cluh (Clustered mitochondria protein homolog), Xenopus tropicalis

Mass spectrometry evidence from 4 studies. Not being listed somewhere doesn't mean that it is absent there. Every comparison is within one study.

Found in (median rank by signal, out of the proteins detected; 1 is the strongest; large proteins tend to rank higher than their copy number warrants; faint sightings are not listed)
• toe tip with claw | #160 of 2100 (1 study)
• stratum corneum | #100 of 290 (1 study)
• toe tip | #550 of 2300 (1 study)
• back skin | #760 of 2100 (1 study)
• embryo | #970 of 1900 (1 study)

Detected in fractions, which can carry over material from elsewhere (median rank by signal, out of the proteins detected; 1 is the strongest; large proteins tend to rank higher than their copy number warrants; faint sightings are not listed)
• skin, stratum corneum | #110 of 1200 (1 study)

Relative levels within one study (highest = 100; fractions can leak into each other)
• toe tip with claw 100, toe tip 16, back skin 12

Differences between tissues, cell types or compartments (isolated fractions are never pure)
• clawed inner toe tips vs back skin [Xenopus tropicalis]: 8.6x higher (n=3)